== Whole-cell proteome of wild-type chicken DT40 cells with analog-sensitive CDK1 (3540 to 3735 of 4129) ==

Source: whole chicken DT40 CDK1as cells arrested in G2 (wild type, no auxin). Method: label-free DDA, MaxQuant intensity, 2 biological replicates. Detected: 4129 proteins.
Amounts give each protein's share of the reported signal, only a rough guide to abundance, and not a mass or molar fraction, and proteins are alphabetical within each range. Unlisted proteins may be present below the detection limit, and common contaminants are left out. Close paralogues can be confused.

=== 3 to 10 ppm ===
Small acidic protein-like domain-containing protein (A0A8V0Z2L1); ATP binding cassette subfamily C member 4 (ABCC4); Acyl-CoA-binding domain-containing protein 5 (ACBD5); Propionate--CoA ligase (ACSS2); AE binding protein 2 (AEBP2); GDP-Man:Man(3)GlcNAc(2)-PP-Dol alpha-1,2-mannosyltransferase (ALG11); Anaphase-promoting complex subunit 4 (ANAPC4); Ankyrin repeat domain 27 (ANKRD27); Ankyrin repeat and zinc finger peptidyl tRNA hydrolase 1 (ANKZF1); Adipocyte plasma membrane-associated protein (APMAP); Rho guanine nucleotide exchange factor 10 like (ARHGEF10L); Biphenyl hydrolase like (BPHL); Chromosome 1 open reading frame 109 (C23H1ORF109); Checkpoint and tumor suppressor protein 2 (CHEK2); C-type lectin domain containing 16A (CLEC16A); Collagen beta(1-O)galactosyltransferase 2 (COLGALT1); Dynactin subunit 6 (DCTN6).
RNA helicase (DHX35); Diaphanous related formin 3 (DIAPH3); EI24, autophagy associated transmembrane protein (EI24); Elongation factor for RNA polymerase II (ELL); Cytosolic endo-beta-N-acetylglucosaminidase (ENGASE); histone acetyltransferase (EP300); E1A binding protein p400 (EP400); Erlin-1 (ERLIN1); Ecotropic viral integration site 2A (EVI2A); Ubiquitin carboxyl-terminal hydrolase MINDY (FAM188A); Family with sequence similarity 193 member A (FAM193A); Family with sequence similarity 8 member A1 (FAM8A1); Four and a half LIM domains 3 (FHL3); GPN-loop GTPase 2 (GPN2); Helicase with zinc finger (HELZ); Histidine triad nucleotide binding protein 2 (HINT1); E3 ubiquitin-protein ligase KCMF1 (KCMF1).
Kinesin-like protein (KIF5C); LIM domain-binding protein 1 (LDB1); C-factor-like (LOC101748539); IQ motif containing GTPase activating protein 3 (LOC101749531); Enoyl reductase (ER) domain-containing protein (LOC424430); MAPK activated protein kinase 2 (MAPKAPK2); Methyl-CpG binding protein 2 (MECP2); Mediator complex subunit 12 (MED12); MLLT1 super elongation complex subunit (MLLT1); Target of rapamycin complex subunit lst8 (MLST8); Mitochondrial GTPase 1 (MTG1); Nuclear factor related to kappaB binding protein (NFRKB); Opa interacting protein 5 (OIP5); ORM1-like protein 3 (ORMDL3); PAX-interacting protein 1 (PAXIP1); Peroxisomal targeting signal 1 receptor (PEX5); Phosphoglucomutase-1 (PGM1).
PHD finger protein 3 (PHF3); POC1 centriolar protein homolog A (POC1A); DNA-directed RNA polymerases I, II, and III subunit RPABC2 (POLR2F); POU class 2 homeobox associating factor 1 (POU2AF1); Rabaptin, RAB GTPase binding effector protein 1 (RABEP1); RING-type E3 ubiquitin transferase (RAD18); Rap1 GTPase-activating protein 2 (RAP1GAP2); Transcription factor p65 (RELA); All-trans-retinol 13,14-reductase (RETSAT); Ring finger protein 113B (RNF113B); Sin3A associated protein 30 (SAP30); S-phase cyclin A associated protein in the ER (SCAPER); Solute carrier family 12 member 7 (SLC12A7); Solute carrier family 15 member 4 (SLC15A4); Protein-lysine N-trimethyltransferase SMYD5 (SMYD5); Sterol O-acyltransferase 1 (SOAT1); Signal transducer and activator of transcription (STAT4).
Trans-Golgi network integral membrane protein 2 (TGOLN2); Thymosin beta 4, X-linked (TMSB4X); Torsin family 1 member B (TOR1B); TNF receptor-associated factor (TRAF5); 18S rRNA aminocarboxypropyltransferase (TSR3); WD repeat domain 47 (WDR47); GATOR2 complex protein WDR59 (WDR59); WD repeat-containing protein 70 (WDR70); E3 ubiquitin-protein ligase (WWP2); Zinc finger and BTB domain containing 11 (ZBTB11); Palmitoyltransferase (ZDHHC13); Zinc finger protein 143 (ZNF143).

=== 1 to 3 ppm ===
SRCR domain-containing protein (A0A8V0X3M9); Myosin motor domain-containing protein (A0A8V1AK17); Actin-related protein 3B (ACTR3B); Actin-related protein 6 (ACTR6); 1-acyl-sn-glycerol-3-phosphate acyltransferase (AGPAT2); NAD(P)H-hydrate epimerase (APOA1BP); Autophagy related 2B (ATG2A); BCL2 associated athano 1 (BAG1); Beclin-1 (BECN1).
RecQ-like DNA helicase BLM (BLM); BUD13 homolog (BUD13); VPS35 endosomal protein-sorting factor-like (C16orf62); Calcium-dependent secretion activator 1 (CADPS); Caspase-2 (CASP2); E3 ubiquitin-protein ligase Hakai (CBLL1); Cell division cycle 16 (CDC16); non-specific serine/threonine protein kinase (CDC7); Cyclin dependent kinase 10 (CDK10).
TGF-beta receptor type-1 (ChALK5); MICOS complex subunit MIC25 (CHCHD6); Cullin-5 (CUL5); Uncharacterized protein (DAPK3); Deoxycytidine kinase 2 (DCK2); DNA replication ATP-dependent helicase/nuclease DNA2 (DNA2); DnaJ heat shock protein family (Hsp40) member C1 (DNAJC1); DnaJ homolog subfamily C member 5 (DNAJC5); Dipeptidyl peptidase 9 (DPP9).
Protein Dr1 (DR1); Dihydrouridine synthase 2 (DUS2); Estrogen receptor binding site associated, antigen, 9 (EBAG9); EH domain binding protein 1 (EHBP1); Eukaryotic translation initiation factor 2-alpha kinase 1 (EIF2AK1); non-specific serine/threonine protein kinase (ERN1); Exocyst complex component 5 (EXOC5); Fanconi anemia core complex associated protein 100 (FAAP100); Reticulophagy regulator 3 (FAM134C).
Family with sequence similarity 193 member B (FAM193B); F-box protein 38 (FBXO38); Fidgetin-like protein 1 (FIGNL1); Ribosome-releasing factor 2, mitochondrial (GFM2); G protein-coupled receptor kinase interacting ArfGAP 1 (GIT1); G-patch domain containing 8 (GPATCH8); DNA helicase (IGHMBP2); Kinesin-like protein (KIF18A); Kinesin-like protein KIF18B (KIF18B).
tRNA wybutosine-synthesizing protein 4 (LCMT2); Magnesium transporter protein 1 (MAGT1); Methyl-CpG binding domain 4, DNA glycosylase (MBD4); Methyltransferase like 15 pseudo 1 (METTL15P1); tRNA N(3)-methylcytidine methyltransferase (METTL6); MAX dimerization protein MGA (MGA); M-phase phosphoprotein 8 (MPHOSPH8); Large ribosomal subunit protein mL50 (MRPL50); Myc proto-oncogene protein (MYC).
NEDD4-binding protein 1 (N4BP1); Sm domain-containing protein (NAA38); Nuclear receptor corepressor 1 (NCOR1); NADPH-dependent diflavin oxidoreductase 1 (NDOR1); Oxysterol-binding protein (OSBPL8); Oxidoreductase NAD-binding domain-containing protein 1 (OXNAD1); Phosphodiesterase 6D (PDE6D); Protein-serine/threonine kinase (PDK1); Protein-serine/threonine kinase (PDK3).
Phosphatase and actin regulator 4 (PHACTR4); PHD finger protein 14 (PHF14); Perilipin (PLIN2); DNA polymerase subunit gamma-1 (POLG); PTPRF interacting protein alpha 1 (PPFIA1); Proline-serine-threonine phosphatase interacting protein 1 (PSTPIP1); Pentatricopeptide repeat domain 1 (PTCD1); tRNA pseudouridine(55) synthase (PUS10); RAB3 GTPase activating non-catalytic protein subunit 2 (RAB3GAP2).
RAD50 double strand break repair protein (RAD50); RNA binding motif single stranded interacting protein 2 (RBMS2); Ras homolog family member F, filopodia associated (RHOF); Ring finger protein 25 (RNF25); Arginyl aminopeptidase (RNPEP); Ribosomal protein S6 kinase 2 alpha (RPS6KA); Regulator of telomere elongation helicase 1 (RTEL1); Secretory carrier-associated membrane protein (SCAMP4); Replication stress response regulator SDE2 (SDE2).
Selenoprotein F (SELENOF); Nucleotide exchange factor SIL1 (SIL1); Solute carrier family 35 member B1 (SLC35B1); Solute carrier family 38 member 1 (SLC38A1); Mothers against decapentaplegic homolog 3 (SMAD3); Nonsense-mediated mRNA decay factor (SMG5); Nonsense-mediated mRNA decay factor (SMG7); [histone H3]-lysine(4) N-trimethyltransferase (SMYD3); Sperm associated antigen 9 (SPAG9).
Protein SPT2 homolog (SPTY2D1); Sjoegren syndrome/scleroderma autoantigen 1 (SSSCA1); Cohesin subunit SA (STAG1); Serine/threonine-protein kinase 10 (STK10); Serine/threonine kinase 38 (STK38); RAS protein activator like 2 (SYNGAP1); Teneurin transmembrane protein 3 (TENM3); tRNA (32-2'-O)-methyltransferase regulator THADA (THADA); TIMELESS-interacting protein (TIPIN).
Triokinase/FMN cyclase (TKFC); Trinucleotide repeat containing adaptor 6A (TNRC6A); Toll-interacting protein (TOLLIP); Peroxisomal leader peptide-processing protease (TYSND1); UPF3B regulator of nonsense mediated mRNA decay (UPF3B); Ubiquitin carboxyl-terminal hydrolase 13 (USP13); Ubiquitin carboxyl-terminal hydrolase (USP45); Vacuolar protein sorting 13 homolog D (VPS13D); Vacuolar protein sorting-associated protein 29 (VPS29L).
Vacuolar protein sorting-associated protein 41 homolog (VPS41); YLP motif containing 1 (YLPM1); Zinc finger and BTB domain-containing protein 7A (ZBTB7A); RNA uridylyltransferase (ZCCHC11); Zinc finger CCHC domain-containing protein 17 (ZCCHC17); Zinc finger protein 276 (ZNF276); Zinc finger protein 330 (ZNF330); Zinc finger protein 609 (ZNF609).